Title: Homo sapiens DDX18, ATP-dependent RNA helicase DDX18 [Q9NVP1] (entries 1 to 238 of 952)

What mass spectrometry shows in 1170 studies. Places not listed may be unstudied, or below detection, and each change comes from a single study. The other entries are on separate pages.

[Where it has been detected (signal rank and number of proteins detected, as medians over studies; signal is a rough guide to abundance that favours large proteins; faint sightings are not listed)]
- NCI-H929 cells: no. 110 of 8500 (1 study)
- JJN-3 cells: no. 160 of 8400 (1 study)
- 1BR3-hTERT cells: no. 160 of 7400 (1 study)
- PEO1 cells: no. 150 of 6300 (1 study)
- Flp-In T-REx 293 cells: no. 210 of 8300 (1 study)
- MEL202 R625G-DEG cells: no. 210 of 7900 (1 study)
- KBM-7 cells: no. 240 of 7500 (1 study)
- OV231 cells: no. 300 of 7200 (1 study)
- SU.86.86 cells: no. 320 of 7900 (1 study)
- KCNR cells: no. 330 of 8700 (1 study)
- OCI-Ly1 cells: no. 320 of 7900 (1 study)
- D283 Med cells: no. 360 of 9600 (1 study)
- N/TERT-1 keratinocytes: no. 320 of 6900 (1 study)
- ovarian clear cell carcinoma cells: no. 300 of 6100 (1 study)
- MAST109 cells: no. 380 of 8700 (1 study)
- A549 cells (Homo sapiens with Human adenovirus C serotype 5): no. 310 of 5600 (1 study)
- cultured breast cell line: no. 360 of 6900 (1 study)
- 293T cells (Homo sapiens with Severe acute respiratory syndrome coronavirus 2): no. 380 of 7600 (1 study)
- SK-MEL-239 cells: no. 300 of 4700 (1 study)
- naive pluripotent stem cells: no. 300 of 4300 (1 study)
- Huh7 cells (Homo sapiens with MERS coronavirus): no. 380 of 6900 (1 study)
- gastric cancer cell lines: no. 410 of 7500 (1 study)
- embryoid bodies: no. 410 of 7200 (1 study)
- giant cell tumor of bone cells: no. 410 of 7000 (1 study)
- Patu-T cells: no. 260 of 2800 (1 study)
- HaCaT cells (Homo sapiens with Human alphaherpesvirus 1): no. 380 of 5800 (1 study)
- HMy2.C1R cells: no. 440 of 7700 (1 study)
- NCI-H1568 cells: no. 420 of 7200 (1 study)
- PSN1 cells: no. 480 of 8900 (1 study)
- JeKo-1 cells: no. 380 of 5500 (1 study)
- SNU-C5 cells (Homo sapiens with Escherichia coli): no. 490 of 9100 (1 study)
- NALM-6 cells: no. 460 of 8100 (1 study)
- GP2d cells: no. 410 of 6200 (1 study)
- Mast97 cells: no. 480 of 8700 (1 study)
- iPS cells: no. 300 of 3400 (5 studies, 260 to 1100)
- LM2 cells: no. 460 of 7400 (1 study)
- KYSE-270 cells: no. 490 of 8300 (1 study)
- KM12L4a cells: no. 400 of 5600 (1 study)
- embryonic stem cells: no. 460 of 7100 (6 studies, 240 to 1300)
- proximal tubular epithelial cells: no. 450 of 6400 (1 study)
- osteosarcoma cells: no. 480 of 7100 (1 study)
- SIG-M5 cells: no. 440 of 5800 (1 study)
- SNU-C5 cells: no. 520 of 8000 (1 study)
- SK-MEL-147 cells: no. 530 of 8000 (1 study)
- LS180 cells: no. 630 of 11000 (1 study)
- MDA-MB-435 cells: no. 270 of 2000 (1 study)
- MDA-MB-231-LM2 cells: no. 460 of 5600 (1 study)
- iPSC-derived cardiac cells: no. 510 of 6800 (1 study)
- fibroblasts (Homo sapiens with Human betaherpesvirus 5): no. 520 of 6900 (1 study)
- HL-60 cells: no. 430 of 4600 (6 studies, 260 to 450)
- T2 cells: no. 430 of 4700 (1 study)
- Huh7 cells (Homo sapiens with Severe acute respiratory syndrome coronavirus 2): no. 490 of 5900 (2 studies, 320 to 660)
- induced pluripotent stem cells: no. 550 of 7200 (19 studies, middle half 410 to 700)
- pancreatic cancer cells: no. 510 of 6300 (3 studies, 490 to 870)
- HAP1 cells: no. 540 of 7000 (12 studies, middle half 330 to 840)
- 293T cells: no. 480 of 5400 (2 studies, 360 to 590)
- TEX cells: no. 540 of 6800 (1 study)
- NCI-H660 cells: no. 640 of 9500 (1 study)
- SF188 cells: no. 350 of 2800 (1 study)
- urothelial tumoroids: no. 410 of 3800 (1 study)
- ME-1 cells: no. 510 of 5800 (1 study)
- TIG-3 cells: no. 560 of 6700 (1 study)
- PLB-985 cells: no. 530 of 5900 (1 study)
- SK-N-BE(2) cells (Homo sapiens with Human alphaherpesvirus 3): no. 520 of 5600 (1 study)
- HEL92.1.7 cells: no. 530 of 5800 (1 study)
- KM12 cells: no. 520 of 5500 (2 studies, 400 to 630)
- HT-29 cells: no. 590 of 7100 (6 studies, 340 to 1600)
- SK-N-SH cells (Homo sapiens with Severe acute respiratory syndrome coronavirus 2): no. 480 of 4600 (1 study)
- HEK293T cells (Homo sapiens with Severe acute respiratory syndrome coronavirus 2): no. 510 of 5200 (1 study)
- cultured cancer cells: no. 640 of 8300 (1 study)
- acute myeloid leukemia cells: no. 470 of 4300 (1 study)
- SUM159PT cells: no. 540 of 5600 (5 studies, 290 to 1200)
- K029A cells: no. 590 of 6600 (1 study)
- breast cell lines: no. 360 of 2300 (1 study)
- ACHN cells: no. 430 of 3400 (1 study)
- OMM2.3 cells: no. 420 of 3300 (1 study)
- Hep3B2.1-7 cells: no. 600 of 6600 (1 study)
- trophectoderm-like cells: no. 690 of 8600 (1 study)
- BLM cells: no. 650 of 7700 (1 study)
- urothelial tumor cells: no. 460 of 3700 (1 study)
- RC-K8 cells: no. 660 of 7800 (1 study)
- OVCAR-3 cells: no. 700 of 8700 (2 studies, 210 to 1200)
- RH36 cells: no. 490 of 4300 (1 study)
- U1 cells (Homo sapiens with Human immunodeficiency virus 1): no. 610 of 6400 (1 study)
- ERα-CALUX cells: no. 520 of 4700 (1 study)
- HD-MB03 cells: no. 500 of 4300 (2 studies, 440 to 560)
- T-REx-293 cells: no. 650 of 7100 (2 studies, 590 to 700)
- HMC3 cells: no. 690 of 8100 (2 studies, 690 to 700)
- RS4;11 cells: no. 590 of 5800 (1 study)
- SUIT-2.028 cells: no. 320 of 1700 (1 study)
- stem cell-derived cerebral organoids: no. 580 of 5600 (1 study)
- PNT1A cells: no. 570 of 5300 (1 study)
- A549-ACE2 cells: no. 590 of 5700 (3 studies, 270 to 1200)
- A549-ACE2 cells (Homo sapiens with Severe acute respiratory syndrome coronavirus 2): no. 600 of 5700 (3 studies, 290 to 1200)
- OV81.2 cells: no. 670 of 7200 (1 study)
- T-ALL cells: no. 550 of 4800 (2 studies, 410 to 690)
- cervical squamous cell carcinoma cells: no. 640 of 6300 (1 study)
- MCF7 and T47D cells: no. 700 of 7400 (1 study)
- 1321N1 cells: no. 850 of 11000 (1 study)
- SK-MEL-28 cells: no. 680 of 7000 (2 studies, 450 to 920)
- Caco-2 cells (Homo sapiens with Severe acute respiratory syndrome coronavirus 2): no. 580 of 5100 (4 studies, 410 to 680)
- iPSC-derived neuronal cells: no. 720 of 7600 (1 study)
- H9 embryonic stem cells: no. 560 of 4600 (1 study)
- A431 cells: no. 740 of 7900 (3 studies, 630 to 2600)
- diffuse intrinsic pontine glioma cells: no. 420 of 2600 (1 study)
- OCI-AML2 cells: no. 610 of 5200 (2 studies, 470 to 740)
- UT-7 cells: no. 640 of 5900 (1 study)
- SKM-1 cells: no. 650 of 6000 (1 study)
- A375R cells: no. 630 of 5600 (1 study)
- LS1034 cells: no. 750 of 7900 (1 study)
- HSC-6 cells: no. 490 of 3200 (1 study)
- HCT116 cells: no. 620 of 5300 (33 studies, middle half 470 to 730)
- MM6 cells: no. 660 of 5900 (1 study)
- RPMI-8226 cells: no. 680 of 6200 (2 studies, 360 to 1000)
- Kasumi-1 cells: no. 580 of 4500 (3 studies, 530 to 920)
- MelJuSo cells: no. 610 of 5000 (2 studies, 490 to 730)
- CHME3 cells: no. 530 of 3800 (1 study)
- JHOC-5 cells: no. 720 of 6900 (2 studies, 680 to 760)
- LUHMES cells: no. 600 of 4700 (2 studies, 480 to 720)
- SW1990 cells: no. 730 of 7000 (1 study)
- A1847 cells: no. 580 of 4400 (1 study)
- OE33 cells: no. 600 of 4600 (2 studies, 530 to 660)
- Jurkat cells: no. 700 of 6200 (17 studies, middle half 620 to 820)
- ACH-3P cells: no. 450 of 2600 (1 study)
- 451Lu cells: no. 560 of 4000 (1 study)
- ML-2 cells: no. 680 of 5800 (1 study)
- MOLM-13 cells: no. 620 of 4800 (4 studies, 260 to 1100)
- KMS-34 cells: no. 610 of 4700 (1 study)
- A673 cells: no. 690 of 5900 (2 studies, 600 to 790)
- Huh7 cells (Homo sapiens with SARS coronavirus): no. 720 of 6500 (1 study)
- A549 cells (Homo sapiens with Influenza A virus): no. 760 of 7100 (4 studies, 110 to 1300)
- A375 cells: no. 690 of 5800 (15 studies, middle half 560 to 1000)
- U937 cells: no. 670 of 5400 (6 studies, 380 to 950)
- HT-1080 cells: no. 650 of 5000 (5 studies, 420 to 1500)
- KG-1 cells: no. 710 of 6000 (1 study)
- Flp-In 293 cells: no. 800 of 7700 (1 study)
- SEM cells: no. 830 of 8100 (1 study)
- Calu-3 cells (Homo sapiens with Severe acute respiratory syndrome coronavirus 2): no. 800 of 7400 (4 studies, 340 to 1500)
- SET-2 cells: no. 710 of 5900 (1 study)
- SNU-423 cells: no. 760 of 6600 (1 study)
- SH-SY5Y cells: no. 790 of 7100 (15 studies, middle half 520 to 1100)
- COR-L24 cells: no. 860 of 8500 (1 study)
- Ramos cells: no. 630 of 4500 (5 studies, 510 to 2600)
- NCI-H23 cells: no. 690 of 5400 (2 studies, 520 to 870)
- NBL-S cells: no. 590 of 3900 (1 study)
- HEK293T cells: no. 690 of 5300 (46 studies, middle half 500 to 1000)
- HEK293 cells: no. 730 of 6000 (47 studies, middle half 580 to 960)
- C-28/I2 cells: no. 590 of 3800 (1 study)
- Caco-2 cells: no. 690 of 5200 (5 studies, 460 to 3100)
- A549 cells (Homo sapiens with Simian adenovirus Y25 with Severe acute respiratory syndrome coronavirus 2): no. 760 of 6400 (1 study)
- LM3 cells: no. 700 of 5300 (1 study)
- MDA-MB-468 cells: no. 720 of 5600 (5 studies, 440 to 1500)
- AC16 cells (Homo sapiens with Severe acute respiratory syndrome coronavirus 2): no. 630 of 4400 (1 study)
- LP-1 cells: no. 870 of 8100 (1 study)
- SK-BR-3 cells: no. 640 of 4400 (2 studies, 520 to 760)
- HCCLM3 cells: no. 740 of 5800 (1 study)
- EOL-1 cells: no. 740 of 5900 (1 study)
- Mono-Mac-6 cells: no. 750 of 6000 (1 study)
- CHP-212 cells: no. 420 of 1900 (1 study)
- OCI-AML5 cells: no. 740 of 5900 (1 study)
- Ewing sarcoma xenograft tumors (Homo sapiens with Mus musculus): no. 720 of 5600 (1 study)
- MKL-1 cells (Homo sapiens with Merkel cell polyomavirus): no. 610 of 3900 (1 study)
- A549-hACE2 cells (Homo sapiens with Severe acute respiratory syndrome coronavirus 2): no. 800 of 6700 (1 study)
- U2OS cells: no. 680 of 4800 (20 studies, middle half 410 to 1100)
- Expi293F cells: no. 570 of 3400 (1 study)
- SW480 cells: no. 800 of 6500 (9 studies, middle half 610 to 850)
- naive T cells: no. 730 of 5400 (1 study)
- WM-266-4 cells: no. 500 of 2500 (1 study)
- urothelial cells (Homo sapiens with BK polyomavirus): no. 870 of 7500 (1 study)
- SCC-25 cells: no. 570 of 3300 (1 study)
- colon cancer cells: no. 790 of 6100 (1 study)
- EGI-1 cells: no. 770 of 5800 (1 study)
- A549-hACE2 cells: no. 840 of 6700 (1 study)
- K562 cells: no. 790 of 5900 (24 studies, middle half 580 to 980)
- peripheral blood AML blasts: no. 760 of 5500 (1 study)
- THP-1 cells (Homo sapiens with Semliki Forest virus): no. 720 of 4900 (1 study)
- urothelial cells: no. 890 of 7500 (1 study)
- NB4 cells: no. 720 of 4900 (2 studies, 590 to 860)
- pancreatic stellate cells: no. 670 of 4200 (1 study)
- KG-1a cells: no. 800 of 6000 (1 study)
- neural stem cells: no. 950 of 8400 (2 studies, 870 to 1000)
- RKO cells: no. 750 of 5200 (9 studies, middle half 500 to 780)
- imBMEP-A cells: no. 620 of 3500 (1 study)
- HPB-ALL cells: no. 600 of 3200 (1 study)
- QBI-293 cells: no. 870 of 7000 (1 study)
- Huh7 cells: no. 870 of 6900 (13 studies, middle half 710 to 910)
- HFFF-TERT fibroblasts (Homo sapiens with Vaccinia virus): no. 880 of 6900 (2 studies, 780 to 970)
- OVCAR-8 cells: no. 820 of 6000 (3 studies, 430 to 1000)
- Calu-3 cells: no. 920 of 7400 (2 studies, 440 to 1400)
- PL-21 cells: no. 810 of 5700 (1 study)
- Hs 578T cells: no. 800 of 5600 (2 studies, 540 to 1100)
- SCaBER cells: no. 790 of 5400 (1 study)
- SK-MEL-2 cells: no. 870 of 6600 (1 study)
- CuFi-5 cells: no. 650 of 3700 (1 study)
- MEG-01 cells: no. 920 of 7300 (2 studies, 630 to 1200)
- HUVEC-CS cells: no. 840 of 5900 (1 study)
- RD cells: no. 970 of 7700 (2 studies, 690 to 1200)
- HEK293 Flp-In cells: no. 1000 of 8400 (1 study)
- fibroblasts (Homo sapiens with human cytomegalovirus): no. 900 of 6600 (1 study)
- HFFF-TERT fibroblasts: no. 920 of 6900 (2 studies, 820 to 1000)
- MV4-11 cells: no. 890 of 6300 (6 studies, 600 to 1500)
- Ewing sarcoma cells: no. 970 of 7300 (1 study)
- CCRF-CEM cells: no. 680 of 3600 (1 study)
- HFFF2 cells (Homo sapiens with Human betaherpesvirus 5): no. 940 of 6800 (1 study)
- neuroblastoma cells: no. 590 of 2700 (2 studies, 540 to 640)
- prostate cancer cells: no. 960 of 7100 (3 studies, 740 to 1400)
- AML blasts: no. 860 of 5800 (2 studies, 640 to 1100)
- NLF cells: no. 680 of 3600 (1 study)
- SD-1 cells: no. 880 of 5700 (1 study)
- lymphoma cell lines: no. 1100 of 9100 (1 study)
- MIA PaCa-2 cells: no. 840 of 5200 (12 studies, middle half 660 to 950)
- iPSC-derived neural cells: no. 1100 of 8300 (1 study)
- pluripotent stem cells: no. 880 of 5600 (1 study)
- THP-1 cells: no. 800 of 4600 (18 studies, middle half 640 to 1100)
- dermal microvascular endothelial cells: no. 960 of 6700 (2 studies, 770 to 1200)
- SKOV3-IP1 cells: no. 940 of 6300 (1 study)
- HPNE cells: no. 830 of 4900 (1 study)
- ABC-1 cells: no. 680 of 3300 (1 study)
- A-498 cells: no. 870 of 5300 (2 studies, 800 to 930)
- WM239A cells: no. 1000 of 7200 (1 study)
- low-grade serous ovarian cancer cells: no. 690 of 3400 (1 study)
- MM.1S cells: no. 890 of 5600 (8 studies, middle half 770 to 1300)
- OCI-AML3 cells: no. 790 of 4300 (3 studies, 760 to 970)
- SK-HEP-1 cells: no. 720 of 3600 (1 study)
- A549 cells: no. 950 of 6300 (28 studies, middle half 740 to 1300)
- Burkitt lymphoma tumor: no. 840 of 4900 (1 study)
- BE(2)-C cells: no. 890 of 5400 (2 studies, 830 to 950)
- HK-2 cells (Homo sapiens with Severe acute respiratory syndrome coronavirus 2): no. 800 of 4300 (1 study)
- SW620 cells: no. 870 of 5000 (6 studies, 430 to 1400)
- Panc 10.05 cells: no. 910 of 5500 (1 study)
- OSU-CLL cells: no. 360 of 840 (1 study)
- P12-ICHIKAWA cells: no. 710 of 3300 (1 study)
- MOLT-16 cells: no. 720 of 3400 (1 study)
- HepAD38 cells: no. 820 of 4400 (1 study)
- OPM-2 cells: no. 1100 of 8100 (1 study)
- BPH1 cells: no. 490 of 1600 (1 study)
- HepG2 cells: no. 950 of 5800 (21 studies, middle half 690 to 1200)
- RD cells (Homo sapiens with Enterovirus A71): no. 640 of 2600 (1 study)